Pml – Protein PML, Mus musculus (entries 1 to 171 of 342)

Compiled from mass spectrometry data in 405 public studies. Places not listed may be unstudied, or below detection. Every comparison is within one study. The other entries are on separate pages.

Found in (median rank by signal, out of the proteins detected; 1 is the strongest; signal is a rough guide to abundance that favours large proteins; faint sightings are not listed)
• B cells | no. 120 of 6000 (3 studies, 89 to 240)
• spleen B cells | no. 130 of 5900 (2 studies, 100 to 170)
• marginal zone B cells | no. 190 of 4900 (1 study)
• splenic marginal zone B cells | no. 190 of 4900 (1 study)
• bone marrow inflammatory monocytes | no. 240 of 6700 (1 study)
• activated B cells | no. 300 of 7800 (2 studies, 93 to 510)
• peritoneal exudate cells | no. 240 of 4700 (1 study)
• dendritic cells | no. 100 of 560 (1 study)
• liver endothelial cells | no. 340 of 4100 (1 study)
• naive CD4+ T cells | no. 320 of 3500 (4 studies, 150 to 620)
• naive CD8+ T cells | no. 470 of 4700 (2 studies, 440 to 500)
• spleen T cells | no. 400 of 3300 (1 study)
• peritoneal mast cells | no. 520 of 4700 (1 study)
• activated CD4+ T cells | no. 530 of 4600 (2 studies, 490 to 570)
• CD4+ T cells | no. 610 of 6100 (9 studies, middle half 420 to 960)
• lymph node T cells | no. 700 of 7000 (1 study)
• liver sinusoidal endothelial cells | no. 710 of 6500 (1 study)
• hepatoma cells | no. 820 of 8600 (1 study)
• Th17 cells | no. 600 of 4600 (2 studies, 570 to 630)
• spleen | no. 710 of 6100 (13 studies, middle half 540 to 970)
• splenic CD4+ T cells | no. 380 of 1700 (1 study)
• activated splenocytes | no. 690 of 5000 (1 study)
• hematopoietic stem cells | no. 390 of 1500 (3 studies, 380 to 880)
• T cells | no. 710 of 5100 (4 studies, 520 to 2200)
• Th2 cells | no. 850 of 7200 (2 studies, 400 to 1300)
• dorsal root ganglion macrophages | no. 460 of 1900 (1 study)
• splenic red pulp macrophages | no. 870 of 6400 (1 study)
• skin fibroblasts | no. 860 of 5400 (1 study)
• preCFU-E bone marrow progenitors | no. 780 of 4400 (1 study)
• preMegE bone marrow progenitors | no. 780 of 4200 (1 study)
• forearm bone | no. 970 of 6400 (1 study)
• femur | no. 1000 of 6200 (1 study)
• C2C12 cells | no. 1100 of 6100 (2 studies, 770 to 1300)
• pelvis | no. 1100 of 6100 (1 study)
• LLC cells | no. 1100 of 5500 (1 study)
• pericytes | no. 1000 of 5000 (1 study)
• bone marrow pro/pre-B cells | no. 950 of 4200 (1 study)
• peritoneal macrophages | no. 1200 of 6800 (1 study)
• thymus | no. 1400 of 7800 (3 studies, 1300 to 1800)
• glomerular endothelial cells | no. 1000 of 4000 (1 study)
• cortical thymic epithelial cells | no. 880 of 2900 (1 study)
• gastruloids | no. 1200 of 5000 (1 study)
• spinal cord macrophages | no. 1500 of 8400 (1 study)
• kidney glomerulus | no. 1500 of 8800 (1 study)
• ML-1 cells | no. 1400 of 7000 (1 study)
• small intestine | no. 1300 of 6000 (2 studies)
• CD8+ T cells | no. 1400 of 6500 (15 studies, middle half 1000 to 1700)
• embryonic stem cells | no. 1200 of 5000 (24 studies, middle half 980 to 1300)
• calvaria | no. 1200 of 4600 (1 study)
• glomeruli | no. 1800 of 9700 (1 study)
• hepatocytes | no. 1500 of 6600 (3 studies, 1300 to 1500)
• bone marrow | no. 1200 of 4400 (4 studies, 830 to 1700)
• small intestine epithelium | no. 1200 of 4200 (2 studies, 940 to 1500)
• mesangial cells | no. 1100 of 3500 (1 study)
• submandibular gland | no. 1200 of 3900 (1 study)
• podocytes | no. 1400 of 5500 (2 studies, 1100 to 1700)
• ileum | no. 1500 of 6100 (1 study)
• preosteoclasts | no. 1500 of 5600 (1 study)
• kidney medullary cells | no. 1300 of 4200 (1 study)
• primary myoblasts | no. 1500 of 5000 (2 studies, 1100 to 1900)
• natural killer cells | no. 1400 of 4600 (2 studies)
• lineage-negative bone marrow cells | no. 1300 of 4000 (1 study)
• Ba/F3 cells | no. 1500 of 4900 (3 studies, 1400 to 2000)
• lung neutrophils | no. 1300 of 4000 (2 studies, 1000 to 1700)
• cytotoxic T cells | no. 1700 of 6600 (5 studies, 880 to 1900)
• blood progenitor cells | no. 2000 of 8300 (1 study)
• sublingual gland | no. 1300 of 3900 (1 study)
• blood myeloid cells | no. 1700 of 6000 (1 study)
• blood basophils | no. 1400 of 3700 (1 study)
• lung adenocarcinoma cells | no. 1700 of 5500 (1 study)
• MutuDC cells | no. 1800 of 6400 (1 study)
• leukemia stem cells | no. 1800 of 6100 (2 studies, 1200 to 2300)
• liver-recruited macrophages | no. 1500 of 4600 (1 study)
• colon epithelium (Mus musculus with Citrobacter rodentium) | no. 1800 of 6300 (1 study)
• Y1 cells | no. 1300 of 3400 (1 study)
• alveolar type 2 cells | no. 1400 of 3700 (1 study)
• T-cell blasts | no. 1500 of 4100 (1 study)
• iKras PDAC cells | no. 1700 of 5100 (1 study)
• fibroblasts | no. 1900 of 6400 (2 studies, 1400 to 2500)
• induced regulatory T cells | no. 1500 of 3800 (1 study)
• intestinal epithelial cells | no. 2100 of 7300 (1 study)
• pluripotent stem cells | no. 2100 of 7000 (1 study)
• bone marrow-derived macrophages | no. 1900 of 5600 (10 studies, middle half 1400 to 2200)
• left ventricle | no. 1900 of 5100 (2 studies, 1600 to 2100)
• immortalized bone marrow-derived macrophages | no. 1900 of 5100 (3 studies, 1300 to 4000)
• brain endothelial cells | no. 2000 of 5500 (3 studies, 1900 to 2500)
• proximal colon | no. 2000 of 5900 (1 study)
• pancreas | no. 2300 of 7400 (2 studies, 2100 to 2500)
• jejunum | no. 2200 of 6700 (2 studies, 1600 to 2800)
• γδT17 cells | no. 2100 of 6100 (1 study)
• colon epithelial cells | no. 2100 of 5800 (4 studies, 1800 to 2800)
• cortical astrocytes | no. 2200 of 6500 (1 study)
• lung fibroblasts | no. 2400 of 7100 (1 study)
• large intestine | no. 2400 of 7300 (1 study)
• lung | no. 2200 of 6000 (16 studies, middle half 1800 to 2500)
• diaphragm | no. 2200 of 6100 (1 study)
• gastric epithelial cells | no. 1900 of 4400 (1 study)
• ovary | no. 2400 of 6900 (2 studies, 2100 to 2600)
• pancreatic cancer cells | no. 2400 of 7100 (1 study)
• posterior presomitic mesoderm | no. 2400 of 7400 (1 study)
• mammary tumor cells | no. 1500 of 2700 (1 study)
• lung tumor | no. 2000 of 5000 (2 studies, 1600 to 2400)
• sciatic nerve | no. 2400 of 7000 (3 studies, 2200 to 3200)
• Hepa 1-6 cells | no. 2600 of 7800 (1 study)
• osteoclasts | no. 1700 of 3400 (1 study)
• distal colon | no. 2300 of 6000 (1 study)
• intestine | no. 2600 of 7600 (3 studies, 1800 to 3000)
• J774A.1 cells | no. 2300 of 5900 (1 study)
• bone marrow neutrophils | no. 1900 of 4000 (3 studies, 1800 to 2100)
• skeletal muscle | no. 2600 of 7500 (2 studies, 1700 to 3500)
• cerebral microvessels | no. 1400 of 2300 (1 study)
• B16-F10 cells | no. 2600 of 7400 (1 study)
• right ventricle | no. 2100 of 4900 (1 study)
• calvarial osteoblasts | no. 2200 of 4800 (1 study)
• C2C12 myotubes | no. 2300 of 5400 (2 studies, 1200 to 3400)
• subcutaneous white adipose tissue | no. 2600 of 7100 (2 studies, 2500 to 2700)
• microglia | no. 2500 of 6300 (7 studies, 1200 to 3000)
• CGR8 cells | no. 2500 of 6000 (1 study)
• AML cells | no. 2400 of 5600 (1 study)
• abscess interface (Mus musculus with Staphylococcus aureus) | no. 1500 of 2200 (1 study)
• bEnd.3 cells | no. 2400 of 5300 (2 studies, 1200 to 3500)
• embryonic fibroblasts | no. 2600 of 6400 (21 studies, middle half 1900 to 2800)
• colon | no. 2500 of 6100 (6 studies, 630 to 3200)
• bone marrow-derived dendritic cells | no. 1900 of 3200 (1 study)
• cultured microglia | no. 2700 of 7000 (1 study)
• anterior presomitic mesoderm | no. 2900 of 7500 (1 study)
• lymph node fibroblastic reticular cells | no. 1800 of 2800 (1 study)
• reprogrammed hepatocytes | no. 2100 of 3800 (1 study)
• pancreatic epithelial cells | no. 2500 of 5400 (1 study)
• liver | no. 2600 of 5700 (54 studies, middle half 2100 to 3100)
• muscle stem cells | no. 2700 of 5800 (2 studies, 2300 to 3100)
• blastocyst | no. 2300 of 4200 (1 study)
• mast cells | no. 2900 of 6600 (1 study)
• glomerulus | no. 2800 of 6100 (3 studies, 2300 to 3700)
• N9 microglia | no. 2900 of 6300 (1 study)
• CLU177 cells | no. 2300 of 4100 (1 study)
• aorta | no. 2500 of 4600 (2 studies, 2400 to 2500)
• kidney | no. 2800 of 5800 (18 studies, middle half 2300 to 3100)
• inhibitory forebrain neurons | no. 2300 of 3800 (1 study)
• gonadal adipose tissue | no. 3000 of 6400 (1 study)
• MEF cells | no. 2700 of 5100 (1 study)
• forebrain excitatory neurons | no. 2600 of 4700 (1 study)
• paw skin | no. 3100 of 6900 (2 studies, 2600 to 3600)
• stomach | no. 3300 of 7700 (3 studies, 2500 to 3300)
• NSC-34 cells | no. 3000 of 6300 (1 study)
• somites | no. 3300 of 7500 (1 study)
• Hoxb8 progenitor cells | no. 2600 of 4800 (1 study)
• pancreatic islets | no. 2900 of 5900 (5 studies, 1500 to 4400)
• fetal liver HSPCs | no. 2400 of 3800 (1 study)
• embryo | no. 2900 of 5700 (1 study)
• MH22a cells | no. 3100 of 6300 (1 study)
• Hoxb8-derived neutrophils | no. 2400 of 3900 (1 study)
• circle of Willis | no. 2500 of 4000 (1 study)
• RAW264.7 cells | no. 2900 of 5500 (2 studies, 2400 to 3400)
• AML12 cells | no. 2500 of 4100 (3 studies, 1900 to 2800)
• thoracic aorta | no. 3500 of 7900 (1 study)
• cecum | no. 2600 of 4200 (1 study)
• hematopoietic progenitor cells | no. 3200 of 6600 (1 study)
• cortex | no. 3300 of 6700 (1 study)
• embryo head | no. 3400 of 7400 (1 study)
• quadriceps muscle | no. 2600 of 4000 (1 study)
• IMG microglial cells | no. 3600 of 7700 (2 studies, 3000 to 4100)
• cancer-associated fibroblasts | no. 3000 of 5500 (1 study)
• heart | no. 3000 of 5500 (4 studies, 2800 to 4400)
• NIH-3T3 cells | no. 3000 of 5300 (6 studies, 2500 to 3600)
• forebrain | no. 3600 of 7600 (1 study)
• NCU10K cells | no. 2500 of 3600 (1 study)
• retinal progenitor cells | no. 2900 of 4700 (1 study)
• dentate gyrus | no. 2900 of 4700 (1 study)
• macrophages | no. 3200 of 5500 (2 studies, 3100 to 3300)
• LM3 cells | no. 3300 of 5800 (1 study)